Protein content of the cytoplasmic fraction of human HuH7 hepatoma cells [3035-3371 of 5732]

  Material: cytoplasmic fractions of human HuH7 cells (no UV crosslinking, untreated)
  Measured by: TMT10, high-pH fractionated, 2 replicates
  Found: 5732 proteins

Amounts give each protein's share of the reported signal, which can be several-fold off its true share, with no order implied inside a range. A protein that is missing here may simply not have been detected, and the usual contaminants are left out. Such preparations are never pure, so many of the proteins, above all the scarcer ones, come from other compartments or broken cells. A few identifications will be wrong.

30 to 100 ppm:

| gene | protein |
| --- | --- |
| A0A096LPI6 | Uncharacterized protein |
| AASS | Alpha-aminoadipic semialdehyde synthase, mitochondrial |
| ABCB10 | ATP-binding cassette sub-family B member 10, mitochondrial |
| ABCC5 | ATP-binding cassette sub-family C member 5 |
| ABHD16A | Phosphatidylserine lipase ABHD16A |
| ABT1 | Activator of basal transcription 1 |
| ACOT13 | Acyl-coenzyme A thioesterase 13 |
| ADGRE5 | Adhesion G protein-coupled receptor E5 |
| AGMO | Alkylglycerol monooxygenase |
| AIDA | Axin interactor, dorsalization-associated protein |
| AKR1B10 | Aldo-keto reductase family 1 member B10 |
| ALG12 | Dol-P-Man:Man(7)GlcNAc(2)-PP-Dol alpha-1,6-mannosyltransferase |
| ALG5 | Dolichyl-phosphate beta-glucosyltransferase |
| AMT | Aminomethyltransferase, mitochondrial |
| ANO10 | Anoctamin-10 |
| AP1AR | AP-1 complex-associated regulatory protein |
| AP1S1 | AP-1 complex subunit sigma-1A |
| APOL2 | Apolipoprotein L2 |
| APP | Amyloid beta A4 protein |
| ARHGEF18 | Rho guanine nucleotide exchange factor 18 |
| ARL8B | ADP-ribosylation factor-like protein 8B |
| ASF1A | Histone chaperone ASF1A |
| ASPM | Abnormal spindle-like microcephaly-associated protein |
| ATAD3B | ATPase family AAA domain-containing protein 3B |
| ATE1 | Arginyl-tRNA--protein transferase 1 |
| ATP13A3 | Polyamine-transporting ATPase 13A3 |
| ATP5F1D | ATP synthase F(1) complex subunit delta, mitochondrial |
| ATP5MK | ATP synthase F(0) complex subunit k, mitochondrial |
| ATP6AP1 | V-type proton ATPase subunit S1 |
| ATP6V0A2 | V-type proton ATPase 116 kDa subunit a 2 |
| ATP6V1D | V-type proton ATPase subunit D |
| ATPAF1 | ATP synthase mitochondrial F1 complex assembly factor 1 |
| ATPAF2 | ATP synthase mitochondrial F1 complex assembly factor 2 |
| BCKDHB | 2-oxoisovalerate dehydrogenase subunit beta, mitochondrial |
| BDH2 | Dehydrogenase/reductase SDR family member 6 |
| BRAT1 | Integrator complex assembly factor BRAT1 |
| BRCC3 | Lys-63-specific deubiquitinase BRCC36 |
| BRD2 | Bromodomain-containing protein 2 |
| C1GALT1C1 | C1GALT1-specific chaperone 1 |
| CADM1 | Cell adhesion molecule 1 |
| CARHSP1 | Calcium-regulated heat stable protein 1 |
| CASP3 | Caspase-3 |
| CASP7 | Caspase-7 |
| CCDC88C | Protein Daple |
| CCNT1 | Cyclin-T1 |
| CD151 | Tetraspanin |
| CDC34 | Ubiquitin-conjugating enzyme E2 R1 |
| CDIPT | CDP-diacylglycerol--inositol 3-phosphatidyltransferase |
| CDK4 | Cyclin-dependent kinase 4 |
| CDKAL1 | Threonylcarbamoyladenosine tRNA methylthiotransferase |
| CEP43 | Centrosomal protein 43 |
| CHDH | Choline dehydrogenase, mitochondrial |
| CHMP5 | Charged multivesicular body protein 5 |
| CHN2 | Beta chimaerin isoform B2-CHNdel ex7p-13p |
| CHTF18 | Chromosome transmission fidelity protein 18 homolog |
| CLDN6 | Claudin-6 |
| CMTM6 | CKLF-like MARVEL transmembrane domain-containing protein 6 |
| CNPY3 | Protein canopy homolog 3 |
| COL1A2 | Collagen alpha-2(I) chain |
| COL3A1 | Collagen alpha-1(III) chain |
| COMMD1 | COMM domain-containing protein 1 |
| COMP | Cartilage oligomeric matrix protein |
| COPS7A | COP9 signalosome complex subunit 7a |
| COX6C | Cytochrome c oxidase subunit 6C |
| CRK | Adapter molecule crk |
| CRKL | Crk-like protein |
| CRTAP | Cartilage-associated protein |
| CSTF3 | Cleavage stimulation factor subunit 3 |
| CTSH | Pro-cathepsin H |
| CWC27 | Spliceosome-associated protein CWC27 homolog |
| DAP3 | Small ribosomal subunit protein mS29 |
| DCAF5 | DDB1- and CUL4-associated factor 5 |
| DCAF7 | DDB1- and CUL4-associated factor 7 |
| DCTN3 | Dynactin subunit 3 |
| DENR | Density-regulated protein |
| DGKZ | Diacylglycerol kinase zeta |
| DIMT1 | Dimethyladenosine transferase |
| DLG5 | Disks large homolog 5 |
| DNAAF10 | Dynein axonemal assembly factor 10 |
| DNAH8 | Dynein heavy chain 8, axonemal |
| DNAJC16 | DnaJ homolog subfamily C member 16 |
| DNAJC19 | Mitochondrial import inner membrane translocase subunit TIM14 |
| DOCK5 | Dedicator of cytokinesis protein 5 |
| DPH5 | Diphthine methyl ester synthase |
| DTD1 | D-aminoacyl-tRNA deacylase 1 |
| DUSP3 | Dual specificity protein phosphatase 3 |
| DUSP9 | Dual specificity protein phosphatase 9 |
| EIF2AK2 | Interferon-induced, double-stranded RNA-activated protein kinase |
| EIF2AK3 | Eukaryotic translation initiation factor 2-alpha kinase 3 |
| EIF3K | Eukaryotic translation initiation factor 3 subunit K |
| EIF4E2 | Eukaryotic translation initiation factor 4E type 2 |
| ELP4 | Elongator complex protein 4 |
| EMC2 | ER membrane protein complex subunit 2 |
| EMC7 | ER membrane protein complex subunit 7 |
| EMC8 | ER membrane protein complex subunit 8 |
| EMG1 | Ribosomal RNA small subunit methyltransferase NEP1 |
| ENTPD5 | Ectonucleoside triphosphate diphosphohydrolase 5 |
| ERO1A | ERO1-like protein alpha |
| ETFDH | Electron transfer flavoprotein-ubiquinone oxidoreductase, mitochondrial |
| EXOSC1 | Exosome complex component CSL4 |
| FAM169A | Soluble lamin-associated protein of 75 kDa |
| FAM83D | Chromosome 20 open reading frame 129 |
| FASTKD5 | FAST kinase domain-containing protein 5, mitochondrial |
| FBXO22 | F-box only protein 22 |
| FHL1 | Four and a half LIM domains protein 1 |
| FKBP2 | Peptidyl-prolyl cis-trans isomerase FKBP2 |
| FLVCR1 | Choline/ethanolamine transporter FLVCR1 |
| FNBP4 | Formin-binding protein 4 |
| FRG1 | Protein FRG1 |
| FUCA2 | Plasma alpha-L-fucosidase |
| GALK2 | N-acetylgalactosamine kinase |
| GALT | Galactose-1-phosphate uridylyltransferase |
| GAS2L3 | GAS2-like protein 3 |
| GET4 | Golgi to ER traffic protein 4 homolog |
| GGH | Gamma-glutamyl hydrolase |
| GLA | Alpha-galactosidase A |
| GMFB | Glia maturation factor beta |
| GNA13 | Guanine nucleotide-binding protein subunit alpha-13 |
| GPATCH2 | G patch domain-containing protein 2 |
| GPRC5C | G-protein-coupled receptor family C group 5 member C |
| GSK3A | Glycogen synthase kinase-3 alpha |
| GSTZ1 | Maleylacetoacetate isomerase |
| GTF3C4 | General transcription factor 3C polypeptide 4 |
| GTF3C5 | General transcription factor 3C polypeptide 5 |
| GTPBP10 | GTP-binding protein 10 |
| GTSE1 | G2 and S phase-expressed protein 1 |
| H1-1 | Histone H1.1 |
| HAUS3 | HAUS augmin-like complex subunit 3 |
| HAUS4 | HAUS augmin-like complex subunit 4 |
| HAX1 | HCLS1-associated protein X-1 |
| HCCS | Holocytochrome c-type synthase |
| HEBP1 | Heme-binding protein 1 |
| HMCES | Embryonic stem cell-specific 5-hydroxymethylcytosine-binding protein |
| HMGCL | Hydroxymethylglutaryl-CoA lyase, mitochondrial |
| HNRNPLL | Heterogeneous nuclear ribonucleoprotein L-like |
| HNRNPR | Heterogeneous nuclear ribonucleoprotein R |
| INTS11 | Integrator complex subunit 11 |
| IPO13 | Importin-13 |
| ISCA1 | Iron-sulfur cluster assembly 1 homolog, mitochondrial |
| ISG15 | Ubiquitin-like protein ISG15 |
| ITM2B | Integral membrane protein 2B |
| ITPR2 | Inositol 1,4,5-trisphosphate-gated calcium channel ITPR2 |
| JCAD | Junctional cadherin 5-associated protein |
| KANK2 | KN motif and ankyrin repeat domain-containing protein 2 |
| KIF16B | Kinesin-like protein KIF16B |
| KYAT3 | Kynurenine--oxoglutarate transaminase 3 |
| LANCL1 | LanC-like protein 1 |
| LDLR | Low-density lipoprotein receptor |
| LEMD2 | LEM domain-containing protein 2 |
| LEMD3 | Inner nuclear membrane protein Man1 |
| LIAS | Lipoyl synthase, mitochondrial |
| LIN7C | Protein lin-7 homolog C |
| LUC7L2 | Putative RNA-binding protein Luc7-like 2 |
| LYPLAL1 | Lysophospholipase-like protein 1 |
| MAN1B1 | Endoplasmic reticulum mannosyl-oligosaccharide 1,2-alpha-mannosidase |
| MAP1LC3B2 | Microtubule-associated protein 1 light chain 3 beta 2 |
| MAP3K2 | Mitogen-activated protein kinase kinase kinase 2 |
| MAPK14 | Mitogen-activated protein kinase 14 |
| MAPK3 | Mitogen-activated protein kinase |
| MAPKAP1 | Target of rapamycin complex 2 subunit MAPKAP1 |
| MARCKSL1 | MARCKS-related protein |
| MCTS1 | Malignant T-cell-amplified sequence 1 |
| MED14 | Mediator of RNA polymerase II transcription subunit 14 |
| METTL14 | N(6)-adenosine-methyltransferase non-catalytic subunit METTL14 |
| MGAT5 | Alpha-1,6-mannosylglycoprotein 6-beta-N-acetylglucosaminyltransferase A |
| MGST3 | Glutathione S-transferase 3, mitochondrial |
| MICALL1 | MICAL-like protein 1 |
| MLLT1 | Protein ENL |
| MMAB | Corrinoid adenosyltransferase MMAB |
| MMP14 | Matrix metalloproteinase-14 |
| MOCS2 | Molybdopterin synthase catalytic subunit |
| MON1B | Vacuolar fusion protein MON1 homolog B |
| MPC2 | Mitochondrial pyruvate carrier 2 |
| MRPL20 | Large ribosomal subunit protein bL20m |
| MRPS28 | Small ribosomal subunit protein bS1m |
| MRPS30 | Large ribosomal subunit protein mL65 |
| MTCH1 | Mitochondrial carrier homolog 1 |
| MTERF3 | Transcription termination factor 3, mitochondrial |
| MTHFR | Methylenetetrahydrofolate reductase (NADPH) |
| MYLK | Myosin light chain kinase, smooth muscle |
| MYO18B | Unconventional myosin-XVIIIb |
| NAPRT | Nicotinate phosphoribosyltransferase |
| NBEAL2 | Neurobeachin-like protein 2 |
| NCDN | Neurochondrin |
| NDUFA13 | NADH dehydrogenase [ubiquinone] 1 alpha subcomplex subunit 13 |
| NDUFAF3 | NADH dehydrogenase [ubiquinone] 1 alpha subcomplex assembly factor 3 |
| NDUFS4 | NADH dehydrogenase [ubiquinone] iron-sulfur protein 4, mitochondrial |
| NF2 | Merlin |
| NFX1 | Transcriptional repressor NF-X1 |
| NIFK | MKI67 FHA domain-interacting nucleolar phosphoprotein |
| NRCAM | Neuronal cell adhesion molecule |
| NT5C3A | Cytosolic 5'-nucleotidase 3A |
| NUDT9 | ADP-ribose pyrophosphatase, mitochondrial |
| NUMA1 | Nuclear mitotic apparatus protein 1 |
| NUP153 | Nuclear pore complex protein Nup153 |
| NUP160 | Nuclear pore complex protein Nup160 |
| NUP43 | Nucleoporin Nup43 |
| NXN | Nucleoredoxin |
| OGA | Protein O-GlcNAcase |
| OPLAH | 5-oxoprolinase |
| OPRL1 | Nociceptin receptor |
| OTUD4 | OTU domain-containing protein 4 |
| OXNAD1 | Oxidoreductase NAD-binding domain-containing protein 1 |
| PAK1 | Serine/threonine-protein kinase PAK 1 |
| PARG | Poly(ADP-ribose) glycohydrolase |
| PCMT1 | Protein-L-isoaspartate O-methyltransferase |
| PGGT1B | Geranylgeranyl transferase type-1 subunit beta |
| PGRMC1 | Membrane-associated progesterone receptor component 1 |
| PHF8 | Histone lysine demethylase PHF8 |
| PHYHIPL | Phytanoyl-CoA hydroxylase-interacting protein-like |
| PI4K2A | Phosphatidylinositol 4-kinase type 2-alpha |
| PI4KA | Phosphatidylinositol 4-kinase alpha |
| PIBF1 | Progesterone-induced-blocking factor 1 |
| PIGU | GPI-anchor transamidase component PIGU |
| PIK3R1 | Phosphatidylinositol 3-kinase regulatory subunit alpha |
| PIKFYVE | 1-phosphatidylinositol 3-phosphate 5-kinase |
| PIP4K2B | Phosphatidylinositol 5-phosphate 4-kinase type-2 beta |
| PLBD1 | Phospholipase B-like 1 |
| PLD6 | Mitochondrial cardiolipin hydrolase |
| PLPBP | Pyridoxal phosphate homeostasis protein |
| PNKD | Probable thioesterase PNKD |
| POGK | Pogo transposable element with KRAB domain |
| POLR1E | DNA-directed RNA polymerase I subunit RPA49 |
| POLR1F | DNA-directed RNA polymerase I subunit RPA43 |
| PPIL1 | Peptidyl-prolyl cis-trans isomerase-like 1 |
| PPP6R1 | Serine/threonine-protein phosphatase 6 regulatory subunit 1 |
| PRC1 | Protein regulator of cytokinesis 1 |
| PREB | Guanine nucleotide-exchange factor SEC12 |
| PRKCD | Protein kinase C delta type |
| PRKD1 | Serine/threonine-protein kinase D1 |
| PRPF18 | Pre-mRNA-splicing factor 18 |
| PRPF4B | Serine/threonine-protein kinase PRP4 homolog |
| PSMD9 | 26S proteasome non-ATPase regulatory subunit 9 |
| PTEN | Phosphatidylinositol 3,4,5-trisphosphate 3-phosphatase and dual-specificity protein phosphatase PTEN |
| PWP1 | Periodic tryptophan protein 1 homolog |
| PXN | Paxillin |
| RAB12 | Ras-related protein Rab-12 |
| RAB27A | Ras-related protein Rab-27A |
| RAB4A | Ras-related protein Rab-4A |
| RABL3 | Rab-like protein 3 |
| RAD18 | E3 ubiquitin-protein ligase RAD18 |
| RAD21 | Double-strand-break repair protein rad21 homolog |
| RAD23A | UV excision repair protein RAD23 homolog A |
| RANBP10 | Ran-binding protein 10 |
| RCC1 | Regulator of chromosome condensation |
| RFC3 | Replication factor C subunit 3 |
| RHBDD2 | Rhomboid domain-containing protein 2 |
| RIDA | 2-iminobutanoate/2-iminopropanoate deaminase |
| RIPK1 | Receptor-interacting serine/threonine-protein kinase 1 |
| RMDN1 | Regulator of microtubule dynamics protein 1 |
| RNASEH2B | Ribonuclease H2 subunit B |
| RNF10 | E3 ubiquitin-protein ligase RNF10 |
| RNF114 | E3 ubiquitin-protein ligase RNF114 |
| RNF14 | E3 ubiquitin-protein ligase RNF14 |
| RPS15A | Small ribosomal subunit protein uS8 |
| RPS26 | Small ribosomal subunit protein eS26 |
| RPS6KA1 | Ribosomal protein S6 kinase |
| RPS6KA4 | Ribosomal protein S6 kinase alpha-4 |
| RPS6KB1 | Ribosomal protein S6 kinase beta-1 |
| RPTOR | Regulatory-associated protein of mTOR |
| RRP1 | Ribosomal RNA processing protein 1 homolog A |
| RSBN1 | Round spermatid basic protein 1 |
| RSRC2 | Arginine/serine-rich coiled-coil protein 2 |
| S100P | Protein S100-P |
| SAAL1 | Protein SAAL1 |
| SAP30BP | SAP30-binding protein |
| SAR1A | Small COPII coat GTPase SAR1A |
| SAR1B | Small COPII coat GTPase SAR1B |
| SCO2 | Protein SCO2 homolog, mitochondrial |
| SEPT10 | Septin 10, isoform CRA_c |
| SESTD1 | SEC14 domain and spectrin repeat-containing protein 1 |
| SGMS1 | Phosphatidylcholine:ceramide cholinephosphotransferase 1 |
| SH3TC1 | SH3 domain and tetratricopeptide repeat-containing protein 1 |
| SIK3 | Serine/threonine-protein kinase SIK3 |
| SLC12A4 | Solute carrier family 12 member 4 |
| SLC22A18 | Solute carrier family 22 (Organic cation transporter), member 18, isoform CRA_a |
| SLC35B2 | Adenosine 3'-phospho 5'-phosphosulfate transporter 1 |
| SLC39A10 | Zinc transporter ZIP10 |
| SLC7A6 | Y+L amino acid transporter 2 |
| SLTM | SAFB-like transcription modulator |
| SMG9 | Nonsense-mediated mRNA decay factor SMG9 |
| SMN1 | Survival motor neuron protein |
| SMPD4 | Sphingomyelin phosphodiesterase 4 |
| SMYD5 | Protein-lysine N-trimethyltransferase SMYD5 |
| SNF8 | Vacuolar-sorting protein SNF8 |
| SNX13 | Sorting nexin 13, isoform CRA_g |
| STAT2 | Signal transducer and activator of transcription 2 |
| STIM2 | Stromal interaction molecule 2 |
| STRN | Striatin |
| STX16 | Syntaxin-16 |
| SYNGR2 | Synaptogyrin-2 |
| TACO1 | Translational activator of cytochrome c oxidase 1 |
| TAF15 | TATA-binding protein-associated factor 2N |
| TANC1 | Protein TANC1 |
| TCF25 | Ribosome quality control complex subunit TCF25 |
| TDP1 | Tyrosyl-DNA phosphodiesterase 1 |
| TGFBI | Transforming growth factor-beta-induced protein ig-h3 |
| TIAL1 | Nucleolysin TIAR |
| TIGAR | Fructose-2,6-bisphosphatase TIGAR |
| TMEM11 | Transmembrane protein 11, mitochondrial |
| TMEM192 | Transmembrane protein 192 |
| TMEM38B | Trimeric intracellular cation channel type B |
| TP53 | Cellular tumor antigen p53 |
| TP53I3 | Quinone oxidoreductase PIG3 |
| TP53RK | EKC/KEOPS complex subunit TP53RK |
| TRAF7 | E3 ubiquitin-protein ligase TRAF7 |
| TRAM1 | Translocating chain-associated membrane protein 1 |
| TRAPPC12 | Trafficking protein particle complex subunit 12 |
| TRIM24 | Transcription intermediary factor 1-alpha |
| TRMT13 | tRNA:m(4)X modification enzyme TRM13 homolog |
| TSC1 | Hamartin |
| TUBA4A | Tubulin alpha-4A chain |
| TUBG1 | Tubulin gamma-1 chain |
| UBE2R2 | Ubiquitin-conjugating enzyme E2 R2 |
| UBE2V1 | Ubiquitin-conjugating enzyme E2 variant 1 |
| UBE2V2 | Ubiquitin-conjugating enzyme E2 variant 2 |
| UBL4A | Ubiquitin-like protein 4A |
| UBLCP1 | Ubiquitin-like domain-containing CTD phosphatase 1 |
| UCHL3 | Ubiquitin carboxyl-terminal hydrolase |
| UGGT2 | UDP-glucose:glycoprotein glucosyltransferase 2 |
| UQCC2 | Ubiquinol-cytochrome c reductase complex assembly factor 2 |
| USP11 | Ubiquitin carboxyl-terminal hydrolase 11 |
| USP4 | Ubiquitin carboxyl-terminal hydrolase 4 |
| VIPAS39 | Spermatogenesis-defective protein 39 homolog |
| VPS4A | Vacuolar protein sorting-associated protein 4A |
| WAC | WW domain-containing adapter protein with coiled-coil |
| WASF1 | Actin-binding protein WASF1 |
| WASL | Actin nucleation-promoting factor WASL |
| WDR13 | WD repeat-containing protein 13 |
| WDR18 | WD repeat-containing protein 18 |
| WDR45 | WD repeat domain phosphoinositide-interacting protein 4 |
| YARS2 | Tyrosine--tRNA ligase, mitochondrial |
| ZFC3H1 | Zinc finger C3H1 domain-containing protein |
| ZFR | Zinc finger RNA-binding protein |
| ZFYVE19 | Abscission/NoCut checkpoint regulator |
| ZNF622 | Cytoplasmic 60S subunit biogenesis factor ZNF622 |
| ZNFX1 | NFX1-type zinc finger-containing protein 1 |